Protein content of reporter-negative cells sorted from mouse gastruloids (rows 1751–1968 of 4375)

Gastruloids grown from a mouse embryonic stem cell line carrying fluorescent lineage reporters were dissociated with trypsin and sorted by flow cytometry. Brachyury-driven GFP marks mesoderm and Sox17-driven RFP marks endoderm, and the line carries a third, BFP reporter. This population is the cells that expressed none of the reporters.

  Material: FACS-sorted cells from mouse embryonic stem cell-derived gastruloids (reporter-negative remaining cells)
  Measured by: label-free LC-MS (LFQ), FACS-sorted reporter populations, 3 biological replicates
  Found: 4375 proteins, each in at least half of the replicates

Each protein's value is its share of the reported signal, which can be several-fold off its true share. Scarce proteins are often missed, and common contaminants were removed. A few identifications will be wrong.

gene	share (ppm)	detected_in
Apool	58	3/3
Gigyf2	58	3/3
Mrpl22	58	3/3
Lamp1	58	3/3
Gorasp2	58	3/3
Ilkap	58	3/3
Mtor	58	3/3
Wtap	58	3/3
Gtf3c1	58	3/3
Dnaaf5	58	3/3
Cops7a	58	3/3
Ash2l	57	3/3
Cfl2	57	3/3
Eci1	57	3/3
Flii	57	3/3
Cdk7	57	3/3
Cip2a	57	3/3
Cox7a2	57	3/3
Tomm5	57	3/3
Vps26a	57	3/3
Ccdc124	57	3/3
Ndc1	57	3/3
Llph	57	3/3
Gatad2b	57	3/3
Exosc7	57	3/3
Coil	57	3/3
Rap1gds1	57	3/3
Tbc1d15	57	3/3
Mad1l1	57	3/3
Nosip	56	3/3
Nsa2	56	3/3
Cnot9	56	3/3
Ddi2	56	3/3
Polr2h	56	3/3
Baz2a	56	3/3
Mre11	56	3/3
Prkra	56	3/3
Lrpap1	56	3/3
Xrcc1	56	3/3
Dhrs7b	56	3/3
Dnajc3	56	3/3
Elp4	56	3/3
Ndufa13	56	3/3
Trmt1	55	3/3
Atp5me	55	3/3
Denr	55	3/3
Spout1	55	3/3
Tmed7	55	3/3
Rad21	55	3/3
Cenpv	55	3/3
Scpep1	55	3/3
Rbm34	55	3/3
Nup43	55	3/3
Bcl2l13	55	3/3
Enah	55	3/3
Usp4	55	3/3
Tmem33	55	3/3
Tsen34	55	3/3
Fam114a2	55	3/3
Sec62	54	3/3
Ptpn11	54	3/3
Ppp4r2	54	3/3
Rcor2	54	3/3
Iqgap2	54	3/3
Chek1	54	3/3
Rida	54	3/3
Bckdha	54	3/3
Bud31	54	3/3
Arpp19	53	3/3
Ccdc47	53	3/3
Med1	53	3/3
Chtop	53	3/3
Bpnt1	53	3/3
H3-3a/H3-5	53	2/3
Ncln	53	3/3
Edc3	53	3/3
Kifc1	53	3/3
Phip	53	3/3
Uqcr10	53	3/3
Fkbp9	53	3/3
Plcg2	53	3/3
Fam162a	53	3/3
Pcid2	53	3/3
Gtf2b	53	3/3
Acaa2	53	3/3
Ndufc2	53	3/3
Dock7	52	3/3
Anxa4	52	3/3
Sec23a	52	3/3
Snx12	52	3/3
Arpc1a	52	3/3
Atad1	52	3/3
Dhx33	52	3/3
Gnpda1	52	3/3
Dhrs4	52	3/3
Fis1	52	3/3
Atad2b	52	3/3
Fads2	52	3/3
Exosc5	52	3/3
Exosc2	52	3/3
Ints9	52	3/3
Trim24	52	3/3
Cnot3	52	3/3
Alox15	52	3/3
Gls	52	3/3
Srp14	52	3/3
Emc8	52	3/3
Emc2	51	3/3
Ndufa12	51	3/3
Clint1	51	3/3
Prrc2a	51	3/3
Ralb	51	3/3
Znhit6	51	3/3
Ufl1	51	3/3
Fam136a	51	3/3
Hpcal1	51	3/3
Suz12	51	3/3
Lypla2	51	3/3
Rptor	51	3/3
Polr2c	51	3/3
Cdk5rap3	51	3/3
Klc1	51	3/3
Swap70	51	3/3
Tfip11	51	3/3
Rcn1	51	3/3
Ptpn23	51	3/3
Ociad1	51	3/3
Utp3	51	3/3
Ero1a	51	3/3
Ctcf	51	3/3
Txndc12	51	3/3
Smad4	50	3/3
Gapvd1	50	3/3
Atp6v1c1	50	3/3
Apeh	50	3/3
Gins4	50	3/3
Acot1/Acot2	50	3/3
Decr1	50	3/3
Eno3	50	3/3
Hmga2	50	3/3
Mfap1b/Mfap1a	50	3/3
Fdft1	50	3/3
Rsf1	50	3/3
Ppm1b	50	3/3
Mrpl39	50	3/3
Arpc1b	50	3/3
Slc7a5	50	3/3
Pcbp4	50	3/3
Wdr33	50	3/3
Atp6v1g1	50	3/3
Ass1	49	3/3
Arl3	49	3/3
Abcb7	49	3/3
Dnaaf10	49	3/3
Atl2	49	3/3
Tmem43	49	3/3
Psmd9	49	3/3
Cpne3	49	3/3
Parn	49	3/3
Txndc9	49	3/3
Adpgk	49	3/3
Nln	49	3/3
Zwint	49	3/3
Akr1b10	49	3/3
Rbm27	49	3/3
Usp48	49	3/3
Nup88	49	3/3
Kif20a	49	3/3
Prdx5	48	3/3
Lpcat1	48	3/3
Ints2	48	3/3
Ppp4r1	48	3/3
Faf2	48	3/3
Mrps5	48	3/3
Ngdn	48	3/3
Frg1	48	3/3
Exosc9	48	3/3
Trmt112	48	3/3
Tpx2	48	3/3
Igbp1	48	3/3
Ptgr1	48	3/3
Exosc8	48	3/3
Cnot10	48	3/3
Tpd52	48	3/3
Dnajb11	48	3/3
Nol7	48	3/3
Orc2	48	3/3
Znf207	47	3/3
Ddx51	47	3/3
Amph	47	2/3
Ndufa2	47	3/3
Morf4l2	47	3/3
Ehd4	47	3/3
Rps4l	47	3/3
Rpap3	47	3/3
RO60	47	3/3
Marchf5	47	3/3
Rad51	47	3/3
Pgap1	47	3/3
Mrps30	47	3/3
Hddc2	47	3/3
Znf622	47	3/3
Rdh11	47	3/3
Gabpa	47	3/3
Fam98a	47	3/3
Babam2	47	3/3
Gpn1	47	3/3
Mnat1	46	3/3
Btf3l4	46	3/3
Sec63	46	3/3
Ccdc6	46	3/3
Gga3	46	3/3
Ier3ip1	46	3/3
Ergic1	46	3/3
Dcaf13	46	3/3
Lsm2	46	3/3
Crlf3	46	3/3
Pitpna	46	3/3